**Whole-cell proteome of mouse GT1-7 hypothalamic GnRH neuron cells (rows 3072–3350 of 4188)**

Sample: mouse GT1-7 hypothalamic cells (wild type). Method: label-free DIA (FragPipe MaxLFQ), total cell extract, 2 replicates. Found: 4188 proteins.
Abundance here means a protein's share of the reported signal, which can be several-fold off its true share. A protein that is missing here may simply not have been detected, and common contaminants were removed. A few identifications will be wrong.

Symbol	Name	Share (ppm)
Sh3glb2	Endophilin-B2	27
Ggt5	Glutathione hydrolase 5 proenzyme	27
Elmod2	ELMO domain-containing protein 2	27
Cox8a	Cytochrome c oxidase subunit 8A, mitochondrial	27
Sypl1	Synaptophysin-like protein 1	27
Pole2	DNA polymerase epsilon subunit 2	27
Sin3b	Paired amphipathic helix protein Sin3b	27
Slc44a1	Choline transporter-like protein 1	27
Mrps18c	Small ribosomal subunit protein bS18m	27
Cul5	Cullin-5	27
Gga1	ADP-ribosylation factor-binding protein GGA1	27
Snapin	SNARE-associated protein Snapin	27
Glrx2	Glutaredoxin-2, mitochondrial	27
Trappc11	Trafficking protein particle complex subunit 11	27
Cox20	Cytochrome c oxidase assembly protein COX20, mitochondrial	27
Ggcx	Vitamin K-dependent gamma-carboxylase	27
Mrpl30	Large ribosomal subunit protein uL30m	27
Denr	Density-regulated protein	27
Rrm1	Ribonucleoside-diphosphate reductase large subunit	27
Tssc4	U5 small nuclear ribonucleoprotein TSSC4	27
Pou2f1	POU domain, class 2, transcription factor 1	27
Anapc4	Anaphase-promoting complex subunit 4	27
Bpnt2	Golgi-resident adenosine 3',5'-bisphosphate 3'-phosphatase	27
Tanc1	Protein TANC1	27
Pla2g15	Lysosomal phospholipase A and acyltransferase	27
Gtf2e1	General transcription factor IIE subunit 1	27
Pml	Protein PML	27
Dido1	Death-inducer obliterator 1	27
Q80X32	UPF0461 protein C5orf24 homolog	27
Cpne2	Copine-2	26
Birc6	Dual E2 ubiquitin-conjugating enzyme/E3 ubiquitin-protein ligase BIRC6	26
Mtpap	Poly(A) RNA polymerase, mitochondrial	26
Tbc1d5	TBC1 domain family member 5	26
Arhgef40	Rho guanine nucleotide exchange factor 40	26
Ivns1abp	Influenza virus NS1A-binding protein homolog	26
Sms	Spermine synthase	26
Gask1b	Golgi-associated kinase 1B	26
Psmb9	Proteasome subunit beta type-9	26
Rnf114	E3 ubiquitin-protein ligase RNF114	26
Meis1	Homeobox protein Meis1	26
Armc1	Armadillo repeat-containing protein 1	26
Dnajb6	DnaJ homolog subfamily B member 6	26
Siae	Sialate O-acetylesterase	26
Tmem209	Transmembrane protein 209	26
Hmgcs1	Hydroxymethylglutaryl-CoA synthase, cytoplasmic	26
Ears2	Nondiscriminating glutamyl-tRNA synthetase EARS2, mitochondrial	26
Vti1b	Vesicle transport through interaction with t-SNAREs homolog 1B	26
Slc4a7	Sodium bicarbonate cotransporter 3	26
Nsa2	Ribosome biogenesis protein NSA2 homolog	26
Map1s	Microtubule-associated protein 1S	26
Med20	Mediator of RNA polymerase II transcription subunit 20	26
Orc3	Origin recognition complex subunit 3	26
Rcl1	RNA 3'-terminal phosphate cyclase-like protein	26
Exoc6b	Exocyst complex component 6B	26
Ppil3	Peptidyl-prolyl cis-trans isomerase-like 3	26
Ipo4	Importin-4	26
Pdlim2	PDZ and LIM domain protein 2	26
Luzp1	Leucine zipper protein 1	26
Nt5c3a	Cytosolic 5'-nucleotidase 3A	26
Tmem41a	Transmembrane protein 41A	26
Med25	Mediator of RNA polymerase II transcription subunit 25	26
Ncor2	Nuclear receptor corepressor 2	26
Armc8	Armadillo repeat-containing protein 8	26
Vcam1	Vascular cell adhesion protein 1	26
Rbm20	RNA-binding protein 20	25
Mrpl55	Large ribosomal subunit protein mL55	25
Araf	Serine/threonine-protein kinase A-Raf	25
Clip1	CAP-Gly domain-containing linker protein 1	25
Plpp3	Phospholipid phosphatase 3	25
Nup58	Nucleoporin p58/p45	25
Xrcc6	X-ray repair cross-complementing protein 6	25
Cyrib	CYFIP-related Rac1 interactor B	25
Tmem87b	Transmembrane protein 87B	25
RtcA	RNA 3'-terminal phosphate cyclase	25
Gnrh1	Progonadoliberin-1	25
Syf2	Pre-mRNA-splicing factor SYF2	25
Hirip3	HIRA-interacting protein 3	25
Dync2h1	Cytoplasmic dynein 2 heavy chain 1	25
DSCC1	Sister chromatid cohesion protein DCC1	25
Parp2	Poly [ADP-ribose] polymerase 2	25
Tjp2	Tight junction protein 2	25
Rnaseh2b	Ribonuclease H2 subunit B	25
Abi2	Abl interactor 2	25
Pard3	Partitioning defective 3 homolog	25
Ppp2r2a	Serine/threonine-protein phosphatase 2A 55 kDa regulatory subunit B alpha isoform	25
Igf2bp2	Insulin-like growth factor 2 mRNA-binding protein 2	25
Arfrp1	ADP-ribosylation factor-related protein 1	25
Tex2	Testis-expressed protein 2	25
Ddx52	Probable ATP-dependent RNA helicase DDX52	25
Nmt2	Glycylpeptide N-tetradecanoyltransferase 2	25
Phldb2	Pleckstrin homology-like domain family B member 2	25
Pop4	Ribonuclease P protein subunit p29	25
Mrps14	Small ribosomal subunit protein uS14m	25
Isca1	Iron-sulfur cluster assembly 1 homolog, mitochondrial	25
Notch2	Neurogenic locus notch homolog protein 2	25
Rnf126	E3 ubiquitin-protein ligase RNF126	25
Tax1bp3	Tax1-binding protein 3	25
Gphn	Gephyrin	25
Cc2d1b	Coiled-coil and C2 domain-containing protein 1B	25
Grwd1	Glutamate-rich WD repeat-containing protein 1	25
Sap130	Histone deacetylase complex subunit SAP130	25
Rabgap1	Rab GTPase-activating protein 1	25
Ppp5c	Serine/threonine-protein phosphatase 5	25
Ercc6l	DNA excision repair protein ERCC-6-like	25
Parl	Presenilin-associated rhomboid-like protein, mitochondrial	24
Acaca	Acetyl-CoA carboxylase 1	24
Prmt3	Protein arginine N-methyltransferase 3	24
Rusf1	RUS family member 1	24
Polr2j	DNA-directed RNA polymerase II subunit RPB11	24
Adar	Double-stranded RNA-specific adenosine deaminase	24
Cers4	Ceramide synthase 4	24
Rgs10	Regulator of G-protein signaling 10	24
Nit1	Deaminated glutathione amidase	24
Mmab	Corrinoid adenosyltransferase MMAB	24
Incenp	Inner centromere protein	24
Usp19	Ubiquitin carboxyl-terminal hydrolase 19	24
Jmjd1c	Probable JmjC domain-containing histone demethylation protein 2C	24
Pcyox1l	Prenylcysteine oxidase 1-like	24
Pnpt1	Polyribonucleotide nucleotidyltransferase 1, mitochondrial	24
Drg1	Developmentally-regulated GTP-binding protein 1	24
Pcbp3	Poly(rC)-binding protein 3	24
Lars2	Probable leucine--tRNA ligase, mitochondrial	24
Cdc16	Cell division cycle protein 16 homolog	24
Wtap	Pre-mRNA-splicing regulator WTAP	24
Cnot1	CCR4-NOT transcription complex subunit 1	24
Synj2bp	Synaptojanin-2-binding protein	24
Kif1a	Kinesin-like protein KIF1A	24
Dglucy	D-glutamate cyclase, mitochondrial	24
Ythdf1	YTH domain-containing family protein 1	24
Smn1	Survival motor neuron protein	23
Med8	Mediator of RNA polymerase II transcription subunit 8	23
RO60	RNA-binding protein Ro60	23
Ranbp9	Ran-binding protein 9	23
Cast	Calpastatin	23
Rbm26	RNA-binding protein 26	23
Daglb	Diacylglycerol lipase-beta	23
Slx9	Ribosome biogenesis protein SLX9 homolog	23
Tspan4	Tetraspanin-4	23
Ppfia2	Liprin-alpha-2	23
Dctn4	Dynactin subunit 4	23
Hpf1	Histone PARylation factor 1	23
Trpc6	Short transient receptor potential channel 6	23
Higd1a	HIG1 domain family member 1A, mitochondrial	23
Shoc2	Leucine-rich repeat protein SHOC-2	23
Esf1	ESF1 homolog	23
Babam2	BRISC and BRCA1-A complex member 2	23
Fcf1	rRNA-processing protein FCF1 homolog	23
Nop9	Nucleolar protein 9	23
Lama5	Laminin subunit alpha-5	23
Coasy	Bifunctional coenzyme A synthase	23
Stx16	Syntaxin-16	23
Amdhd2	N-acetylglucosamine-6-phosphate deacetylase	23
Vps36	Vacuolar protein-sorting-associated protein 36	23
Vps41	Vacuolar protein sorting-associated protein 41 homolog	23
Lpcat1	Lysophosphatidylcholine acyltransferase 1	23
Nrdc	Nardilysin	23
Pisd	Phosphatidylserine decarboxylase proenzyme, mitochondrial	23
Dpm3	Dolichol-phosphate mannosyltransferase subunit 3	23
Zmym4	Zinc finger MYM-type protein 4	23
Senp3	Sentrin-specific protease 3	23
Ddx54	ATP-dependent RNA helicase DDX54	23
Tspan6	Tetraspanin-6	23
Ddi2	Protein DDI1 homolog 2	23
Fzd6	Frizzled-6	23
Tapt1	Transmembrane anterior posterior transformation protein 1	23
Man1a2	Mannosyl-oligosaccharide 1,2-alpha-mannosidase IB	23
Rrm2	Ribonucleoside-diphosphate reductase subunit M2	23
Nadk2	NAD kinase 2, mitochondrial	23
Adprs	ADP-ribosylhydrolase ARH3	23
Oxsm	3-oxoacyl-[acyl-carrier-protein] synthase, mitochondrial	23
Ubr4	E3 ubiquitin-protein ligase UBR4	23
Paxbp1	PAX3- and PAX7-binding protein 1	22
Piezo1	Piezo-type mechanosensitive ion channel component 1	22
Cactin	Splicing factor Cactin	22
Tmem120b	Transmembrane protein 120B	22
Rnaseh2a	Ribonuclease H2 subunit A	22
Papss1	Bifunctional 3'-phosphoadenosine 5'-phosphosulfate synthase 1	22
Wdr7	WD repeat-containing protein 7	22
Dcp1a	mRNA-decapping enzyme 1A	22
Idi1	Isopentenyl-diphosphate Delta-isomerase 1	22
Ago2	Protein argonaute-2	22
Vamp4	Vesicle-associated membrane protein 4	22
Ssbp2	Single-stranded DNA-binding protein 2	22
Ints5	Integrator complex subunit 5	22
Q5XFZ0	UPF0711 protein C18orf21 homolog	22
Fzd7	Frizzled-7	22
Igbp1	Immunoglobulin-binding protein 1	22
Ptp4a1	Protein tyrosine phosphatase type IVA 1	22
Ptbp2	Polypyrimidine tract-binding protein 2	22
Tsr1	Pre-rRNA-processing protein TSR1 homolog	22
Arhgap18	Rho GTPase-activating protein 18	22
Mapre3	Microtubule-associated protein RP/EB family member 3	22
Naa40	N-alpha-acetyltransferase 40	22
Sparcl1	SPARC-like protein 1	22
Msln	Mesothelin	22
Xpnpep3	Xaa-Pro aminopeptidase 3	22
Dpp3	Dipeptidyl peptidase 3	22
Chmp6	Charged multivesicular body protein 6	22
Pex1	Peroxisomal ATPase PEX1	22
Cd276	CD276 antigen	22
Fnta	Protein farnesyltransferase/geranylgeranyltransferase type-1 subunit alpha	22
Rdh14	Retinol dehydrogenase 14	22
Amacr	Alpha-methylacyl-CoA racemase	22
Fam114a2	Protein FAM114A2	22
Sdhaf4	Succinate dehydrogenase assembly factor 4, mitochondrial	22
Washc5	WASH complex subunit 5	22
Wars2	Tryptophan--tRNA ligase, mitochondrial	22
Txnl4a	Thioredoxin-like protein 4A	22
Osbpl5	Oxysterol-binding protein-related protein 5	22
Cul1	Cullin-1	21
Ufsp2	Ufm1-specific protease 2	21
Golga7	Golgin subfamily A member 7	21
Vps35l	VPS35 endosomal protein-sorting factor-like	21
Custos	Protein CUSTOS	21
Ier3ip1	Immediate early response 3-interacting protein 1	21
Bsdc1	BSD domain-containing protein 1	21
Osbpl1a	Oxysterol-binding protein-related protein 1	21
Tbc1d10b	TBC1 domain family member 10B	21
Kif22	Kinesin-like protein KIF22	21
Strn4	Striatin-4	21
Rps19bp1	Active regulator of SIRT1	21
Septin6	Septin-6	21
Erbin	Erbin	21
Rad18	E3 ubiquitin-protein ligase RAD18	21
Abcf3	ATP-binding cassette sub-family F member 3	21
Fam76b	Protein FAM76B	21
Ints9	Integrator complex subunit 9	21
Mrpl10	Large ribosomal subunit protein uL10m	21
Setd1a	Histone-lysine N-methyltransferase SETD1A	21
Rbm34	RNA-binding protein 34	21
Nfkb1	Nuclear factor NF-kappa-B p105 subunit	21
Smarcd2	SWI/SNF-related matrix-associated actin-dependent regulator of chromatin subfamily D member 2	21
Rwdd1	RWD domain-containing protein 1	21
Uqcc5	Ubiquinol-cytochrome c reductase complex assembly factor 5	21
Slc6a9	Sodium- and chloride-dependent glycine transporter 1	21
Stag1	Cohesin subunit SA-1	20
Csnk1a1	Casein kinase I isoform alpha	20
Plcg1	1-phosphatidylinositol 4,5-bisphosphate phosphodiesterase gamma-1	20
Opa3	Optic atrophy 3 protein homolog	20
Dock11	Dedicator of cytokinesis protein 11	20
Haus5	HAUS augmin-like complex subunit 5	20
Ddx55	ATP-dependent RNA helicase DDX55	20
Dnajc1	DnaJ homolog subfamily C member 1	20
Dnajc2	DnaJ homolog subfamily C member 2	20
Llph	Protein LLP homolog	20
Lrrc57	Leucine-rich repeat-containing protein 57	20
Psmd10	26S proteasome non-ATPase regulatory subunit 10	20
Pold3	DNA polymerase delta subunit 3	20
Alg11	GDP-Man:Man(3)GlcNAc(2)-PP-Dol alpha-1,2-mannosyltransferase	20
Znf687	Zinc finger protein 687	20
Pno1	RNA-binding protein PNO1	20
Tbp	TATA-box-binding protein	20
Mrgbp	MRG/MORF4L-binding protein	20
Tsc22d2	TSC22 domain family protein 2	20
Rnf13	E3 ubiquitin-protein ligase RNF13	20
Q8R3Y5	Uncharacterized protein C19orf47 homolog	20
Gtpbp6	Putative GTP-binding protein 6	20
Usp8	Ubiquitin carboxyl-terminal hydrolase 8	20
Smarcad1	SWI/SNF-related matrix-associated actin-dependent regulator of chromatin subfamily A containing DEAD/H box 1	20
Chordc1	Cysteine and histidine-rich domain-containing protein 1	20
Csk	Tyrosine-protein kinase CSK	20
Slc2a4	Solute carrier family 2, facilitated glucose transporter member 4	20
Cotl1	Coactosin-like protein	20
Akap13	A-kinase anchor protein 13	20
Ldah	Lipid droplet-associated hydrolase	20
Lage3	EKC/KEOPS complex subunit Lage3	20
Kcnn2	Small conductance calcium-activated potassium channel protein 2	20
C1s1	Complement C1s-1 subcomponent	20
Bcl2l1	Bcl-2-like protein 1	20
Unc119b	Protein unc-119 homolog B	19
Kcnab2	Voltage-gated potassium channel subunit beta-2	19
Capn5	Calpain-5	19
Timm21	Mitochondrial import inner membrane translocase subunit Tim21	19
Nudcd1	NudC domain-containing protein 1	19
Prune2	Protein prune homolog 2	19
Lmf1	Lipase maturation factor 1	19
Ttc17	Tetratricopeptide repeat protein 17	19
Phf23	PHD finger protein 23	19
Lpgat1	Acyl-CoA:lysophosphatidylglycerol acyltransferase 1	19